# MAP1B immunoprecipitation from the cytosolic fraction of human neural stem cells

MAP1B is a large microtubule-associated protein, best known in developing neurons, and mutations in it are linked to periventricular heterotopia. The study reports that it also enters the nucleus of neural stem cells, where it binds the BAF chromatin-remodelling complex. Here MAP1B was immunoprecipitated from the cytosolic fraction of human neural stem cells and compared with control pull-downs, to find its cytoplasmic binding partners.

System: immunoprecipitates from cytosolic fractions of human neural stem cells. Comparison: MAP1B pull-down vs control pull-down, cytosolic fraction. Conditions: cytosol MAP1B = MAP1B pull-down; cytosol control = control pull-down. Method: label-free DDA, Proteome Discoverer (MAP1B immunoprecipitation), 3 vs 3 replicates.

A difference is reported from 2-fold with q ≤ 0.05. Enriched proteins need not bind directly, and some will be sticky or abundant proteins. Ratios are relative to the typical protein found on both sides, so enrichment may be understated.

Of 336 proteins compared, 30 were enriched.

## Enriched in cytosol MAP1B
- CPNE3 Copine-3 [230x, 3/3 agree, q=0.003]
- MAP1B Microtubule-associated protein 1B [57x, 3/3 agree, q=0.02]

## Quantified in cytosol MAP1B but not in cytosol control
- SRRM1 Serine/arginine repetitive matrix protein 1 [3/3 replicates]
- VAMP2 Vesicle-associated membrane protein 2 [3/3 replicates]
- POLD3 DNA polymerase delta subunit 3 [3/3 replicates]
- RPS27 Small ribosomal subunit protein eS27 [3/3 replicates]
- EFHD2 EF-hand domain-containing protein D2 [3/3 replicates]
- POGZ Pogo transposable element with ZNF domain [3/3 replicates]
- MAP1A Microtubule-associated protein 1A [3/3 replicates]
- MYL12A Myosin regulatory light chain 12A [3/3 replicates]
- PLEC Plectin [3/3 replicates]
- MYL12B Myosin regulatory light chain 12B [3/3 replicates]
- NCSTN Nicastrin [3/3 replicates]
- RPL10 Large ribosomal subunit protein uL16 [3/3 replicates]
- PCBP1 Poly(rC)-binding protein 1 [3/3 replicates]
- ZMYM2 Zinc finger MYM-type protein 2 [3/3 replicates]
- KMT2B Histone-lysine N-methyltransferase 2B [3/3 replicates]
- AP2B1 AP-2 complex subunit beta [3/3 replicates]
- CDH4 Cadherin-4 [3/3 replicates]
- CDK5RAP2 CDK5 regulatory subunit-associated protein 2 [3/3 replicates]
- EFHD1 EF-hand domain-containing protein D1 [3/3 replicates]
- RNPS1 RNA-binding protein with serine-rich domain 1 [3/3 replicates]
- MYADM Myeloid-associated differentiation marker [3/3 replicates]
- TM9SF4 Transmembrane 9 superfamily member 4 [3/3 replicates]
- DNAJC13 DnaJ homolog subfamily C member 13 [3/3 replicates]
- TUBA1B Tubulin alpha-1B chain [3/3 replicates]
- INA Alpha-internexin [3/3 replicates]
- SCAMP3 Secretory carrier-associated membrane protein 3 [3/3 replicates]
- RPL36 Large ribosomal subunit protein eL36 [3/3 replicates]
- VAPA Vesicle-associated membrane protein-associated protein A [3/3 replicates]

MAP1B itself is strongly enriched, confirming the pull-down. The closely related MAP1A was detected only with the bait, and it could be a true partner or be caught through antibody cross-reactivity. The other co-purifying proteins include cytoskeletal components such as plectin and myosin regulatory light chains, together with copine-3 and VAMP2.